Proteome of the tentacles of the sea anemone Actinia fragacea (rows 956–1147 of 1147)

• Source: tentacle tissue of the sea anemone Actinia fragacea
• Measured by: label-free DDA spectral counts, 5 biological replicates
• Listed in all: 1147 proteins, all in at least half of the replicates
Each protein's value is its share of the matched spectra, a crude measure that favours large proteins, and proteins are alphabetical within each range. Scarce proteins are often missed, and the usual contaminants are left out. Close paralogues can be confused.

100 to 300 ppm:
gene name	accession	name
LOC116286329	A0A6P8GWN3	RING-type E3 ubiquitin transferase
LOC116286376	A0A6P8H7P4	Ankyrin repeat and SAM domain-containing protein 1A-like
LOC116286412	A0A6P8GX05	small monomeric GTPase
LOC116286842	A0A6P8GYK1	Uncharacterized protein LOC116286842
LOC116287513	A0A6P8H0U5	Aminopeptidase
LOC116287542	A0A6P8H396	Glycine--tRNA ligase
LOC116287572	A0A6P8HBQ5	Ubiquinone biosynthesis monooxygenase COQ6, mitochondrial-like
LOC116287585	A0A6P8H3V6	4a-hydroxytetrahydrobiopterin dehydratase
LOC116287703	A0A6P8H1H4	Deleted in malignant brain tumors 1 protein-like isoform X1
LOC116287880	A0A6P8H4U7	Glutathione hydrolase 1 proenzyme-like
LOC116288200	A0A6P8H372	Ras-like protein RAS2
LOC116288205	A0A6P8H377	NACHT domain- and WD repeat-containing protein 1-like isoform X1
LOC116288218	A0A6P8H609	Uncharacterized protein LOC116288218
LOC116288652	A0A6P8H4Q9	Heat shock cognate 70 kDa protein-like
LOC116288937	A0A6P8H8U9	Thioredoxin domain-containing protein 17
LOC116289128	A0A6P8H8M9	Mucin-like protein isoform X1
LOC116289398	A0A6P8HHW9	T-complex protein 1 subunit beta
LOC116289409	A0A6P8H9I2	Alpha-2-macroglobulin receptor-associated protein-like
LOC116289460	A0A6P8H780	Mucin-5AC-like
LOC116289591	A0A6P8HA12	alpha-L-fucosidase
LOC116289661	A0A6P8HIJ3	Nucleolin-like
LOC116289667	A0A6P8HA70	GTP-binding nuclear protein
LOC116289686	A0A6P8H7U3	Apoptotic chromatin condensation inducer in the nucleus-like isoform X1
LOC116289909	A0A6P8HAR8	ATP synthase subunit b
LOC116290094	A0A6P8HJS3	Dolichyl-diphosphooligosaccharide--protein glycosyltransferase subunit 2
LOC116290565	A0A6P8HLJ6	Uncharacterized protein LOC116290565
LOC116290833	A0A6P8HMD4	Uncharacterized protein LOC116290833
LOC116290842	A0A6P8HFQ7	Uncharacterized protein LOC116290842
LOC116290960	A0A6P8HBZ6	Small ribosomal subunit protein uS10
LOC116291216	A0A6P8HNM0	Intraflagellar transport protein 56-like
LOC116291457	A0A6P8HPA0	Enoyl-CoA delta isomerase 1, mitochondrial
LOC116292033	A0A6P8HR69	SH3 domain-containing protein 19-like
LOC116292260	A0A6P8HRT1	Xaa-Pro aminopeptidase 1-like
LOC116292511	A0A6P8HL99	3-hydroxyisobutyryl-CoA hydrolase, mitochondrial
LOC116292594	A0A6P8HHC1	Ragulator complex protein LAMTOR1
LOC116292775	A0A6P8HHY5	Vitelline membrane outer layer protein 1-like isoform X1
LOC116293470	A0A6P8HNY8	Formin-like protein 5 isoform X1
LOC116293613	A0A6P8HWA2	Protein NipSnap homolog 1-like
LOC116293747	A0A6P8HWU7	Aminopeptidase N-like
LOC116293798	A0A6P8HL62	Telomere length and silencing protein 1 homolog
LOC116293847	A0A6P8HND0	Tetraspanin
LOC116294035	A0A6P8HQN2	Uncharacterized protein LOC116294035
LOC116294071	A0A6P8HXY2	Uncharacterized protein LOC116294071 isoform X1
LOC116294080	A0A6P8HPB0	Tubulin alpha chain
LOC116294577	A0A6P8HZG8	Actin-related protein 2/3 complex subunit 4
LOC116294898	A0A6P8I0P0	Striatin-like
LOC116294918	A0A6P8I0R3	Glutaminyl-peptide cyclotransferase
LOC116295015	A0A6P8HTK6	Tyrosine-protein kinase receptor
LOC116295238	A0A6P8HTW3	Testin-like isoform X1
LOC116295306	A0A6P8HUJ7	Peroxin-19
LOC116295494	A0A6P8HS17	A disintegrin and metalloproteinase with thrombospondin motifs 18-like
LOC116295853	A0A6P8I4F6	Glutamine amidotransferase-like class 1 domain-containing protein 1
LOC116296137	A0A6P8I4W2	Sodium/calcium exchanger NCL1-like isoform X1
LOC116296445	A0A6P8I5Q9	NudC domain-containing protein 1
LOC116296680	A0A6P8I7D5	Carboxylic ester hydrolase
LOC116296749	A0A6P8HZ27	Isovaleryl-CoA dehydrogenase, mitochondrial
LOC116296877	A0A6P8HZZ7	Ran-specific GTPase-activating protein-like
LOC116297037	A0A6P8I7K1	Transcription factor A, mitochondrial-like
LOC116297172	A0A6P8I808	MAM and LDL-receptor class A domain-containing protein 2-like
LOC116297618	A0A6P8I1S7	receptor protein-tyrosine kinase
LOC116297790	A0A6P8IB23	Ankyrin repeat domain-containing protein 13D-like
LOC116297822	A0A6P8I2F3	Protein LONG AFTER FAR-RED 3-like
LOC116297925	A0A6P8IBE7	Large ribosomal subunit protein uL18
LOC116297971	A0A6P8IBH4	SPARC-like
LOC116298541	A0A6P8IBL1	Adenosine kinase
LOC116298950	A0A6P8I809	Uncharacterized protein LOC116298950 isoform X1
LOC116299876	A0A6P8IDN8	Glutamyl aminopeptidase-like
LOC116299921	A0A6P8I8V6	Alpha-galactosidase
LOC116299945	A0A6P8I8Y7	Uncharacterized protein LOC116299945 isoform X1
LOC116299999	A0A6P8IBD6	Phosphoglycerate kinase
LOC116300153	A0A6P8I9U6	Protein mono-ADP-ribosyltransferase PARP12-like
LOC116300180	A0A6P8IBU1	Sorting nexin-30-like
LOC116300402	A0A6P8I9C3	Biogenesis of lysosome-related organelles complex 1 subunit 2-like
LOC116300486	A0A6P8IAN3	Uncharacterized protein LOC116300486
LOC116300703	A0A6P8IFF6	Valine--tRNA ligase
LOC116300731	A0A6P8IFQ5	Fibrinogen C domain-containing protein 1-like
LOC116300795	A0A6P8IFQ9	Pancreatic secretory granule membrane major glycoprotein GP2-like
LOC116301048	A0A6P8IGW5	Serine/threonine-protein phosphatase 6 regulatory subunit 3-like
LOC116301139	A0A6P8IHB2	Methyltransferase-like protein 27
LOC116301326	A0A6P8IHM4	Deleted in malignant brain tumors 1 protein-like isoform X1
LOC116301429	A0A6P8IHP4	GRIP1-associated protein 1-like
LOC116301445	A0A6P8IIK0	MICOS complex subunit MIC19-like
LOC116301797	A0A6P8IJ77	Eukaryotic translation initiation factor 1-like
LOC116301875	A0A6P8IJB9	Peptidase M20 domain-containing protein 2
LOC116302375	A0A6P8IM98	(S)-3-amino-2-methylpropionate transaminase
LOC116302625	A0A6P8IM05	Uncharacterized protein LOC116302625
LOC116302716	A0A6P8IMB1	RNA helicase
LOC116302903	A0A6P8IMD5	RNA-binding protein with multiple splicing 2-like isoform X1
LOC116303071	A0A6P8IPU7	Early endosome antigen 1-like
LOC116303111	A0A6P8INM4	GRIP and coiled-coil domain-containing protein 2-like isoform X1
LOC116303122	A0A6P8IPS6	S-formylglutathione hydrolase
LOC116303462	A0A6P8IPR5	La-related protein 4B-like isoform X1
LOC116303578	A0A6P8IQ28	Uncharacterized protein LOC116303578
LOC116303878	A0A6P8IR15	Uncharacterized protein LOC116303878
LOC116303942	A0A6P8IQS6	SH3 domain-containing kinase-binding protein 1-like
LOC116303995	A0A6P8IRB1	RNA helicase
LOC116304115	A0A6P8IRP1	Protein DEK-like
LOC116304352	A0A6P8IUW2	alpha-amylase
LOC116304409	A0A6P8ISQ0	YTH domain-containing family protein 1-like
LOC116304900	A0A6P8IU30	Cysteine-rich with EGF-like domain protein 2 isoform X1
LOC116304904	A0A6P8IWZ3	Purple acid phosphatase
LOC116304912	A0A6P8IX11	Arsenite methyltransferase
LOC116305016	A0A6P8IUG2	Tetraspanin
LOC116305312	A0A6P8IZ31	Histone-binding protein RBBP7
LOC116305510	A0A6P8IZY8	Uncharacterized protein LOC116305510
LOC116305516	A0A6P8IZZ6	GrpE protein homolog
LOC116305801	A0A6P8IWW8	glutamate carboxypeptidase II
LOC116306334	A0A6P8J3R6	alpha-mannosidase
LOC116306399	A0A6P8IYQ6	Epidermal growth factor receptor kinase substrate 8-like protein 2
LOC116306403	A0A6P8IXZ3	Uncharacterized protein LOC116306403
LOC116306629	A0A6P8J3I1	Cadherin-23-like
LOC116306636	A0A6P8J514	Xaa-Pro aminopeptidase 1-like
LOC116306819	A0A6P8J5X7	Apoptosis inhibitor 5-like
LOC116306919	A0A6P8J0C4	Stress response protein nst1-like
LOC116306920	A0A6P8J4J8	Protein kinase C and casein kinase substrate in neurons protein 2-like
LOC116306956	A0A6P8J6W2	Uncharacterized protein LOC116306956
LOC116307369	A0A6P8J1K4	MICOS complex subunit MIC60
LOC116308554	A0A6P8JAX2	Amine oxidase
LOC116308605	A0A6P8J4F4	Metalloendopeptidase
LOC116308911	A0A6P8J5A9	thiopurine S-methyltransferase
LOC116308956	A0A6P8JCK1	Probable inactive 1-aminocyclopropane-1-carboxylate synthase-like protein 2
LOC116309041	A0A6P8J6K6	Glutamate carboxypeptidase 2-like

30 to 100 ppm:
gene name	accession	protein name
LOC116286446	A0A6P8H7W1	Partner of Y14 and mago-like
LOC116286583	A0A6P8H0W0	Heterogeneous nuclear ribonucleoproteins A2/B1-like
LOC116286808	A0A6P8H9T8	Glypican-6-like
LOC116287196	A0A6P8H2P5	gamma-glutamylcyclotransferase
LOC116287342	A0A6P8HB30	protein-serine/threonine phosphatase
LOC116287747	A0A6P8H1M2	Uncharacterized protein LOC116287747
LOC116287885	A0A6P8HCN5	Uncharacterized protein LOC116287885
LOC116287946	A0A6P8HD89	Hemicentin-1-like
LOC116288135	A0A6P8H2V5	Uncharacterized protein LOC116288135 isoform X1
LOC116288316	A0A6P8HE76	Acidic mammalian chitinase-like
LOC116288338	A0A6P8H3M4	Uncharacterized protein LOC116288338
LOC116288380	A0A6P8H6A4	Uncharacterized protein LOC116288380
LOC116288606	A0A6P8H717	Uncharacterized protein LOC116288606
LOC116288756	A0A6P8H7J2	Golgi reassembly-stacking protein 2-like
LOC116288820	A0A6P8H8G8	Uncharacterized protein LOC116288820
LOC116289304	A0A6P8H6N1	Uncharacterized protein LOC116289304
LOC116289357	A0A6P8HHR9	Lissencephaly-1 homolog
LOC116289360	A0A6P8HAD1	Sacsin-like
LOC116290634	A0A6P8HEY9	Dolichyl-diphosphooligosaccharide--protein glycosyltransferase subunit 1
LOC116290881	A0A6P8HMI6	Dystrobrevin beta-like
LOC116292085	A0A6P8HRC1	Probable S-adenosylmethionine-dependent methyltransferase At5g38780 isoform X1
LOC116293620	A0A6P8HPE6	Glyoxalase domain-containing protein 4-like
LOC116293636	A0A6P8HKP4	non-specific serine/threonine protein kinase
LOC116293824	A0A6P8HWX2	Transcription elongation factor SPT5
LOC116293889	A0A6P8HLG9	Dolichyl-diphosphooligosaccharide--protein glycosyltransferase 48 kDa subunit
LOC116295158	A0A6P8I1L2	Cathepsin L1-like
LOC116295946	A0A6P8HWM8	Arylsulfatase B-like
LOC116296194	A0A6P8HUF2	Uncharacterized protein LOC116296194
LOC116296262	A0A6P8HUM0	Deoxyuridine 5'-triphosphate nucleotidohydrolase
LOC116296343	A0A6P8HUW4	Programmed cell death protein 4
LOC116296608	A0A6P8I704	N-terminal EF-hand calcium-binding protein 1-like
LOC116297271	A0A6P8I9K1	type I protein arginine methyltransferase
LOC116297691	A0A6P8IAU1	Proteasome inhibitor PI31 subunit
LOC116297786	A0A6P8I2B2	ARF GTPase-activating protein GIT2-like
LOC116297813	A0A6P8I388	F-actin-uncapping protein LRRC16A-like isoform X1
LOC116298063	A0A6P8I0Z7	TBC1 domain family member 12-like
LOC116298842	A0A6P8IC84	non-specific serine/threonine protein kinase
LOC116298874	A0A6P8ICA8	Signal transducing adapter molecule 1-like
LOC116299035	A0A6P8I8C6	Endothelin-converting enzyme 1-like isoform X1
LOC116299189	A0A6P8ICU6	Uncharacterized protein LOC116299189
LOC116300093	A0A6P8IBL8	Alpha-endosulfine-like
LOC116300137	A0A6P8IBQ2	receptor protein-tyrosine kinase
LOC116300724	A0A6P8IFH1	RING-type E3 ubiquitin transferase
LOC116300765	A0A6P8IFM8	BTB/POZ domain-containing protein KCTD21-like
LOC116301038	A0A6P8IGP4	Tubby-like protein
LOC116301201	A0A6P8IGX7	Uncharacterized protein LOC116301201 isoform X1
LOC116301430	A0A6P8IIH6	acylaminoacyl-peptidase
LOC116301573	A0A6P8IJ49	Uncharacterized protein LOC116301573
LOC116301962	A0A6P8IKN2	Structural maintenance of chromosomes protein
LOC116302028	A0A6P8IJV7	Gamma-aminobutyric acid receptor subunit beta
LOC116302125	A0A6P8IKC1	Eukaryotic translation initiation factor 2 subunit 2
LOC116302132	A0A6P8IJX3	Uncharacterized protein LOC116302132
LOC116302213	A0A6P8IK54	40S ribosomal protein S15
LOC116303129	A0A6P8INL1	Probable glycerol kinase
LOC116303777	A0A6P8ISN6	omega-amidase
LOC116304256	A0A6P8IUH1	Vacuolar protein sorting-associated protein VTA1 homolog
LOC116304898	A0A6P8IX73	Protein SEC13 homolog
LOC116305247	A0A6P8IUJ8	Uncharacterized protein LOC116305247
LOC116305449	A0A6P8IZ41	Mitochondrial-processing peptidase subunit beta
LOC116305931	A0A6P8IWL6	Sm protein F
LOC116306026	A0A6P8J199	Short-chain collagen C4-like
LOC116306372	A0A6P8IYN0	Uncharacterized protein LOC116306372
LOC116307083	A0A6P8J528	Ectonucleoside triphosphate diphosphohydrolase 1-like
LOC116307209	A0A6P8J159	Ropporin-1-like protein
LOC116307610	A0A6P8J2C6	Uncharacterized protein LOC116307610
LOC116307767	A0A6P8J1Y7	Isocitrate dehydrogenase
LOC116307829	A0A6P8J883	VWFA domain-containing protein
LOC116308650	A0A6P8J5L6	Hemicentin-1-like
LOC116308772	A0A6P8J5X0	ADAM10 endopeptidase
LOC116308882	A0A6P8JG38	Acyl carrier protein